CELE_Y51H1A.3 – NADH dehydrogenase [ubiquinone] 1 beta subcomplex subunit 8, mitochondrial in Caenorhabditis elegans

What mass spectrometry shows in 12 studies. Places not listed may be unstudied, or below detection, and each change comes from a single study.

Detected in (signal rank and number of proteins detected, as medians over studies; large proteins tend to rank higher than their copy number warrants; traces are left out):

- whole organism; #760 of 3800 (3 studies, 560 to 880)
- intestine; #650 of 2100 (1 study)
- larva; #870 of 3300 (1 study)
- whole body; #1100 of 5100 (3 studies, 700 to 1200)
- dauer larva; #910 of 3100 (1 study)
- gonad; #850 of 2500 (1 study)
- adult worm; #1000 of 2100 (1 study)
- young adult; #2000 of 5200 (2 studies, 1400 to 2500)

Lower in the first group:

- soluble fraction of lysate from non-synchronized hsp-17 deletion Caenorhabditis elegans heated at 37 °C; added Hsp17 vs no added chaperone: 1.6-fold (n=4)
- soluble fraction of lysate from non-synchronized hsp-17 deletion Caenorhabditis elegans heated at 37 °C; added Sip1 vs no added chaperone: 3.6-fold (n=4)
- insoluble fraction of lysate from non-synchronized hsp-17 deletion Caenorhabditis elegans heated at 37 °C; added Sip1 vs no added chaperone: 2.2-fold (n=4)
- whole adult C. elegans worms; day 5 vs day 1 of adulthood, wild type: 1.5-fold (n=4)

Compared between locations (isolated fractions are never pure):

- Caenorhabditis elegans; gonad vs intestine, single-worm tissue: 1.8-fold lower (n=6)
- Caenorhabditis elegans; gonad vs intestine, tissue pooled from five worms: 2.5-fold lower (n=4)